# Homo sapiens HDAC6 – Protein deacetylase HDAC6 [Q9UBN7] (entries 1 to 264 of 528)

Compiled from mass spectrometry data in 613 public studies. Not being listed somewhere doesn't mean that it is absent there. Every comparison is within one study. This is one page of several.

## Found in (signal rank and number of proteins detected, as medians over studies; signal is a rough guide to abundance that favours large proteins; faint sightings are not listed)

* exocrine pancreas parenchyma: no. 390 of 5900 (1 study)
* germinal vesicle oocytes: no. 490 of 6000 (1 study)
* liver spheroids: no. 580 of 5900 (1 study)
* mammary xenograft tumor (Homo sapiens with Mus musculus): no. 960 of 8100 (1 study)
* iPSC-derived neuronal cells: no. 1000 of 7600 (1 study)
* hepatocyte spheroids: no. 700 of 3200 (3 studies, 540 to 770)
* imBMEP-A cells: no. 750 of 3500 (1 study)
* pluripotent stem cell-derived neurons: no. 830 of 4100 (1 study)
* skeletal muscle fibers: no. 680 of 2700 (2 studies)
* enteroids: no. 1200 of 6300 (1 study)
* pancreatic stroma: no. 1100 of 5300 (1 study)
* hippocampus: no. 1200 of 5300 (1 study)
* sperm: no. 1200 of 5000 (5 studies, 780 to 2200)
* choroid plexus organoids: no. 1300 of 6300 (1 study)
* primary hepatocytes: no. 1200 of 4900 (3 studies, 1100 to 1400)
* iPSC-derived astrocytes (Homo sapiens with JC polyomavirus): no. 1500 of 7600 (1 study)
* medulloblastoma tumor: no. 1600 of 8300 (1 study)
* placenta barrier model: no. 1500 of 7000 (1 study)
* KBM-7 cells: no. 1600 of 7500 (1 study)
* iPSC-derived cortical neurons: no. 1400 of 5500 (2 studies, 1200 to 1500)
* CA1 region of hippocampus: no. 1400 of 5300 (1 study)
* COR-L24 cells: no. 1700 of 8500 (1 study)
* medulloblastoma: no. 1700 of 7700 (2 studies, 1600 to 1800)
* SNU-387 cells: no. 1500 of 6300 (2 studies, 760 to 2300)
* iPSC-derived dopaminergic neurons: no. 1800 of 8800 (1 study)
* anterior lens capsule: no. 1500 of 5500 (1 study)
* bone marrow reticulocytes: no. 820 of 1700 (1 study)
* cardiac fibroblasts: no. 980 of 2400 (1 study)
* neural progenitor cells: no. 1500 of 5700 (3 studies, 960 to 2600)
* GSC456 glioblastoma stem cells: no. 1700 of 7000 (1 study)
* hepatocytes: no. 1200 of 3500 (7 studies, 650 to 2100)
* kidney cortex: no. 1400 of 4600 (2 studies, 1100 to 1700)
* valve interstitial cells: no. 1800 of 7600 (1 study)
* kidney: no. 1300 of 4200 (4 studies, 1100 to 1500)
* MAST109 cells: no. 1900 of 8700 (1 study)
* stem cell-derived cardiomyocyte aggregates: no. 1300 of 4000 (1 study)
* liver: no. 1400 of 4800 (18 studies, middle half 1100 to 1700)
* Huh7 xenograft tumor (Homo sapiens with Mus musculus): no. 1400 of 4400 (1 study)
* lentoid bodies: no. 2000 of 8700 (1 study)
* intestinal epithelial cell monolayers: no. 1600 of 5500 (1 study)
* Mast97 cells: no. 2000 of 8700 (1 study)
* HMy2.C1R cells: no. 1900 of 7700 (1 study)
* LGG275 astrocytoma cells: no. 1600 of 5300 (1 study)
* T47D cells: no. 1700 of 5900 (3 studies, 1500 to 2700)
* kidney tubulointerstitium: no. 1800 of 6800 (1 study)
* cortical organoids: no. 1500 of 4900 (4 studies, 770 to 2400)
* midbrain organoids: no. 1800 of 6300 (1 study)
* cerebral organoids: no. 1700 of 6100 (7 studies, 990 to 2700)
* HEK293 Flp-In cells: no. 2100 of 8400 (1 study)
* VCaP cells: no. 1900 of 7100 (1 study)
* C3A cells: no. 1400 of 3400 (1 study)
* Merkel cell carcinoma xenograft tumor (Homo sapiens with Mus musculus): no. 2400 of 11000 (1 study)
* Flp-In 293 cells: no. 2100 of 7700 (1 study)
* testis: no. 1800 of 5700 (1 study)
* induced neurons: no. 1900 of 5900 (5 studies, 1500 to 2200)
* pancreatic neuroendocrine neoplasm: no. 2100 of 7000 (1 study)
* Purkinje cells: no. 1400 of 3400 (1 study)
* bone marrow plasma cells: no. 1900 of 5900 (1 study)
* brain organoids (Homo sapiens with Oropouche virus): no. 1800 of 5200 (1 study)
* blood platelets: no. 1500 of 3200 (3 studies, 1100 to 1500)
* KCNR cells: no. 2400 of 8700 (1 study)
* metastatic pancreatic ductal adenocarcinoma tumor: no. 2200 of 7000 (1 study)
* iPSC-derived podocytes: no. 1500 of 3400 (1 study)
* MDA-MB-231-LM2 cells: no. 1900 of 5600 (1 study)
* Ishikawa cells: no. 2200 of 6800 (1 study)
* colorectal cancer organoids: no. 2100 of 6400 (1 study)
* Caco-2 cells: no. 1600 of 3900 (2 studies, 1500 to 1800)
* kidney organoids: no. 1700 of 3800 (2 studies, 1400 to 1900)
* MFM223 and MDA-MB-231 cells: no. 2200 of 6900 (1 study)
* LS180 cells: no. 2800 of 11000 (1 study)
* entorhinal cortex: no. 1900 of 4800 (1 study)
* peripheral blood mononuclear cells: no. 2200 of 6300 (3 studies, 1900 to 3700)
* iPSC-derived microglia: no. 2200 of 6500 (3 studies, 1200 to 3200)
* JeKo-1 cells: no. 2000 of 5500 (1 study)
* iPSC-derived neural cells: no. 2500 of 8300 (1 study)
* platelets: no. 1600 of 3500 (4 studies, 63 to 1900)
* MDA-MB-468 cells: no. 2100 of 5600 (3 studies, 1200 to 4300)
* kidney tubules: no. 2000 of 5000 (1 study)
* blood: no. 1700 of 3400 (1 study)
* high-grade glioma: no. 1900 of 4600 (1 study)
* lung tumor: no. 2400 of 6800 (2 studies, 2100 to 2600)
* U2OS cells: no. 2300 of 6700 (11 studies, middle half 2100 to 2800)
* frontal lobe: no. 1500 of 2900 (1 study)
* SaOS-2 cells: no. 2400 of 7000 (1 study)
* LNCaP AI cells: no. 2400 of 6700 (1 study)
* neural stem cells: no. 2700 of 8400 (2 studies, 2500 to 2800)
* cultured adipocytes: no. 2200 of 6000 (1 study)
* HAP1 cells: no. 2400 of 6700 (10 studies, middle half 1700 to 2700)
* RCC4 cells: no. 2300 of 6300 (1 study)
* SK-N-SH cells (Homo sapiens with Severe acute respiratory syndrome coronavirus 2): no. 2000 of 4600 (1 study)
* prostate cancer organoids: no. 2500 of 7100 (1 study)
* iPSC-derived neurons: no. 2400 of 6900 (5 studies, 1400 to 3800)
* H4 cells: no. 2100 of 5100 (1 study)
* NB1 cells: no. 2700 of 8300 (2 studies, 2500 to 3000)
* skin tumor: no. 2400 of 6500 (1 study)
* Huh7 cells (Homo sapiens with MERS coronavirus): no. 2500 of 6900 (1 study)
* VL-17A cells: no. 2400 of 6100 (1 study)
* CD34+ hematopoietic stem/progenitor cells: no. 2600 of 7000 (1 study)
* myotubes: no. 2200 of 4800 (1 study)
* hippocampal graft (Homo sapiens with Mus musculus): no. 2700 of 7600 (1 study)
* synovial membrane: no. 2600 of 7000 (1 study)
* granulosa cells: no. 2300 of 5200 (2 studies, 2200 to 2300)
* glioma stem cells: no. 2900 of 8500 (2 studies, 2600 to 3300)
* A549-hACE2 cells (Homo sapiens with Severe acute respiratory syndrome coronavirus 2): no. 2600 of 6700 (1 study)
* breast tumor: no. 2000 of 4100 (3 studies, 1000 to 3400)
* IMR-90 cells: no. 2800 of 7500 (1 study)
* A549-hACE2 cells: no. 2600 of 6700 (1 study)
* iPSC-derived midbrain dopaminergic neurons: no. 2600 of 6800 (2 studies, 2100 to 3200)
* neuroepithelial stem cells: no. 1800 of 3200 (1 study)
* tear fluid: no. 1800 of 3200 (2 studies, 1600 to 2000)
* GAMG cells: no. 2700 of 7000 (2 studies, 1900 to 3500)
* skin: no. 2200 of 4700 (4 studies, 650 to 3300)
* HepaRG cells: no. 1600 of 2400 (1 study)
* SNU-423 cells: no. 2600 of 6600 (1 study)
* double-positive cells: no. 2500 of 5800 (1 study)
* differentiated neurons: no. 1900 of 3200 (1 study)
* organotypic epidermis: no. 2700 of 6700 (1 study)
* MOLM-13 cells: no. 2500 of 5800 (2 studies, 1400 to 3700)
* glioblastoma cells: no. 2800 of 7200 (3 studies, 1600 to 4300)
* hESC-derived organoids: no. 2800 of 7200 (1 study)
* exocrine pancreas: no. 2700 of 6700 (1 study)
* intestinal organoid monolayers (Homo sapiens with microbial community): no. 2600 of 6300 (1 study)
* A549 cells (Homo sapiens with Influenza A virus): no. 2800 of 7300 (2 studies, 2800 to 2900)
* NCI-H1975 cells: no. 3000 of 7900 (1 study)
* pancreatic islets: no. 2600 of 5800 (2 studies, 2500 to 2600)
* HK-2 cells (Homo sapiens with Severe acute respiratory syndrome coronavirus 2): no. 2200 of 4300 (1 study)
* BT-474 cells: no. 2600 of 6100 (3 studies, 1400 to 2700)
* telencephalic organoids: no. 2600 of 5900 (1 study)
* iPSC-derived cardioids: no. 2300 of 4600 (1 study)
* HepG2 cells: no. 2900 of 7400 (14 studies, middle half 2600 to 3600)
* cancer-associated fibroblasts: no. 2700 of 6400 (1 study)
* lung: no. 3200 of 8800 (3 studies, 2300 to 3400)
* MOLT-4 cells: no. 2600 of 5600 (2 studies, 2500 to 2700)
* NCI-H660 cells: no. 3300 of 9500 (1 study)
* K562 cells: no. 2700 of 6200 (19 studies, middle half 2300 to 3100)
* SH-SY5Y cells: no. 3000 of 7500 (11 studies, middle half 2600 to 3300)
* PC-3 cells: no. 2800 of 6600 (6 studies, 2400 to 4100)
* DLD-1 cells: no. 3000 of 7800 (4 studies, 2200 to 4300)
* D283 Med cells: no. 3400 of 9600 (1 study)
* frontal cortex: no. 2500 of 5100 (2 studies, 2000 to 3000)
* kidney tubular epithelial cells: no. 3300 of 9200 (1 study)
* neurons: no. 2600 of 5800 (1 study)
* olfactory bulb: no. 1800 of 2700 (1 study)
* articular chondrocytes: no. 3000 of 7200 (1 study)
* KM12C cells: no. 2900 of 6800 (1 study)
* prostate tumor orthograft (Homo sapiens with Mus musculus): no. 1900 of 3000 (1 study)
* colon mucosa: no. 2000 of 3300 (1 study)
* H460 cells: no. 2900 of 6500 (1 study)
* A549 cells: no. 3100 of 7300 (17 studies, middle half 2800 to 3400)
* cancer cell lines: no. 3000 of 6900 (2 studies, 2500 to 3400)
* LX-2 cells: no. 3100 of 7300 (2 studies, 3000 to 3100)
* fibroblasts (Homo sapiens with Murine respirovirus): no. 3100 of 7300 (1 study)
* skin fibroblasts: no. 2700 of 5700 (3 studies, 2200 to 4600)
* Ewing sarcoma cells: no. 3100 of 7300 (1 study)
* patient-derived tumoroids: no. 2900 of 6600 (1 study)
* A431 cells: no. 3200 of 7900 (1 study)
* cerebral cortex: no. 2700 of 5600 (3 studies, 2700 to 3600)
* SK-HEP-1 cells: no. 2200 of 3600 (1 study)
* colon: no. 2700 of 5600 (2 studies, 2500 to 3000)
* NCI-H2030 cells: no. 2700 of 5600 (2 studies, 2500 to 2900)
* breast: no. 3100 of 7300 (1 study)
* AML cells: no. 2700 of 5700 (2 studies, 1800 to 3700)
* stem cell-derived cerebral organoids: no. 2700 of 5600 (1 study)
* HMC3 cells: no. 3300 of 8200 (1 study)
* MEL202 R625G-DEG cells: no. 3300 of 7900 (1 study)
* iPSC-derived cardiac cells: no. 3000 of 6800 (1 study)
* low-density neutrophils: no. 2100 of 3100 (1 study)
* BT-20 cells: no. 3300 of 8100 (1 study)
* Calu-3 cells (Homo sapiens with Severe acute respiratory syndrome coronavirus 2): no. 3200 of 7400 (3 studies, 1600 to 5200)
* A549 cells (Homo sapiens with Simian adenovirus Y25 with Severe acute respiratory syndrome coronavirus 2): no. 3000 of 6400 (1 study)
* vertebra: no. 2800 of 5700 (1 study)
* UPMM2 cells: no. 2000 of 3000 (1 study)
* differentiated neural progenitor cells: no. 2900 of 5900 (1 study)
* colon goblet cells: no. 3100 of 6800 (1 study)
* colon organoids: no. 2800 of 5400 (2 studies, 1800 to 3700)
* SK-OV-3 cells: no. 2600 of 4800 (1 study)
* SW480 cells: no. 3400 of 7900 (5 studies, 1500 to 4900)
* neutrophils: no. 2700 of 5000 (1 study)
* A549 cells (Homo sapiens with Influenza B virus): no. 2800 of 5300 (1 study)
* liver sinusoidal endothelial cells: no. 3100 of 6800 (1 study)
* SK-BR-3 cells: no. 2800 of 5600 (1 study)
* brain: no. 2700 of 5100 (3 studies, 730 to 2900)
* monocyte-derived macrophages: no. 2900 of 5800 (2 studies, 2500 to 3300)
* head and neck squamous cell carcinoma tumor: no. 3700 of 9200 (1 study)
* liver metastasis: no. 3200 of 7000 (1 study)
* iPSC-derived astrocytes: no. 3200 of 6800 (4 studies, 2600 to 4200)
* pancreatic tumor: no. 3500 of 8200 (2 studies, 3300 to 3700)
* pancreatic duct-like organoids: no. 2800 of 5200 (2 studies, 2500 to 3100)
* Jurkat cells: no. 3400 of 7500 (9 studies, middle half 2700 to 3600)
* Caco-2 cells (Homo sapiens with Severe acute respiratory syndrome coronavirus 2): no. 2800 of 5100 (2 studies, 2700 to 2900)
* embryoid bodies: no. 3300 of 7200 (1 study)
* colorectal tumor: no. 3500 of 8000 (2 studies, 2500 to 4500)
* mature monocyte-derived dendritic cells: no. 2400 of 3800 (1 study)
* AMO-1 cells: no. 2800 of 5300 (1 study)
* mammary epithelial and breast cancer cell lines: no. 2600 of 4300 (1 study)
* colorectal adenoma: no. 3100 of 6300 (2 studies, 2700 to 3500)
* HEK293T cells: no. 3200 of 6700 (22 studies, middle half 2600 to 3800)
* LNCaP cells: no. 3200 of 6400 (4 studies, 2300 to 4000)
* bronchoalveolar lavage fluid: no. 2700 of 4600 (1 study)
* WM239A cells: no. 3400 of 7200 (1 study)
* mesangial cells: no. 3300 of 6800 (1 study)
* QH cells: no. 2400 of 3500 (1 study)
* monocyte-derived mature dendritic cells: no. 2500 of 3900 (1 study)
* T cells: no. 2900 of 5300 (2 studies, 2500 to 3300)
* blood neutrophils: no. 2600 of 4200 (4 studies, 2300 to 2700)
* ML-2 cells: no. 3100 of 5800 (1 study)
* pancreas: no. 3200 of 6300 (2 studies, 3100 to 3300)
* MDA-MB-231 cells: no. 3300 of 6700 (10 studies, middle half 2700 to 3900)
* KM12SM cells: no. 3300 of 6700 (1 study)
* skull: no. 2900 of 5100 (1 study)
* SEM cells: no. 3600 of 8100 (1 study)
* tumor: no. 3200 of 6200 (1 study)
* EA.hy926 cells: no. 3600 of 7900 (2 studies, 3500 to 3600)
* mesenchymal stem cells: no. 3500 of 7500 (1 study)
* peripheral blood leukemia cells: no. 3100 of 5700 (2 studies, 2600 to 3600)
* dermal fibroblasts: no. 3100 of 5700 (3 studies, 1800 to 4700)
* RS4;11 cells: no. 3100 of 5800 (1 study)
* MCF7 and T47D cells: no. 3500 of 7400 (1 study)
* skeletal muscle: no. 2900 of 4900 (2 studies, 2500 to 3200)
* Panc-1 cells: no. 3300 of 6600 (5 studies, 2000 to 4700)
* AML blasts: no. 3200 of 5800 (2 studies, 3000 to 3300)
* esophagus: no. 3200 of 5900 (2 studies, 2200 to 4100)
* HT-29 cells: no. 3800 of 8300 (4 studies, 2100 to 5100)
* MM.1S cells: no. 3300 of 6400 (6 studies, 2400 to 4400)
* OPM-2 cells: no. 3800 of 8100 (1 study)
* HEK293A cells: no. 2800 of 4400 (1 study)
* MV4-11 cells: no. 3400 of 6700 (5 studies, 2500 to 3500)
* NB4 cells: no. 2900 of 4900 (2 studies, 2000 to 3900)
* nasal mucosa: no. 2700 of 4000 (1 study)
* cultured cancer cells: no. 3900 of 8300 (1 study)
* brainstem: no. 2700 of 4000 (1 study)
* Huh7 cells: no. 3700 of 7500 (8 studies, middle half 3100 to 4000)
* HEL cells: no. 3200 of 5500 (1 study)
* iPSC-derived macrophages: no. 4100 of 9100 (1 study)
* keratinocytes: no. 2600 of 3800 (1 study)
* jejunal mucosa: no. 3400 of 6400 (1 study)
* SW1463 cells: no. 4000 of 8600 (1 study)
* T-ALL cells: no. 3700 of 7500 (1 study)
* DKFZ-BT66 cells: no. 3200 of 5700 (1 study)
* endothelial colony forming cells: no. 3900 of 8300 (1 study)
* memory T cells: no. 3200 of 5500 (1 study)
* mature monocyte-derived dendritic cells (Homo sapiens with human herpesvirus 1): no. 2600 of 3800 (1 study)
* white matter: no. 3600 of 6900 (1 study)
* ovarian tumor: no. 3700 of 7300 (3 studies, 3600 to 3800)
* iPSC-derived retinal pigment epithelium: no. 3700 of 7600 (1 study)
* HepAD38 cells: no. 2900 of 4400 (1 study)
* iPSC-derived myoblasts: no. 3300 of 5700 (1 study)
* synovial fibroblasts: no. 3300 of 6000 (1 study)
* LM2 cells: no. 3700 of 7400 (1 study)
* prefrontal cortex: no. 4000 of 8500 (1 study)
* HaCaT cells: no. 4100 of 9000 (2 studies, 3600 to 4600)
* retinal pigment epithelium: no. 3700 of 7100 (1 study)
* Ramos cells: no. 3500 of 6600 (3 studies, 2600 to 3700)
* MCF10A cells: no. 3700 of 7200 (3 studies, 2300 to 4500)
* A549 cells (Homo sapiens with Severe acute respiratory syndrome coronavirus 2): no. 3400 of 6000 (2 studies, 2900 to 3900)
* perirhinal cortex: no. 3100 of 4900 (1 study)
* embryonic stem cells: no. 4200 of 9000 (3 studies, 3000 to 5100)
* A549 cells (Homo sapiens with Human adenovirus C serotype 5): no. 3300 of 5600 (1 study)
* HEK293 cells: no. 3800 of 7200 (20 studies, middle half 3000 to 4700)
* Kasumi-1 cells: no. 3000 of 4500 (3 studies, 2700 to 3700)
* UT-7 cells: no. 3400 of 5900 (1 study)
* TEX cells: no. 3600 of 6800 (1 study)
* SK-N-BE(2) cells: no. 3900 of 7600 (1 study)
* nasal epithelium ALI culture (Homo sapiens with Severe acute respiratory syndrome coronavirus 2): no. 2900 of 4300 (1 study)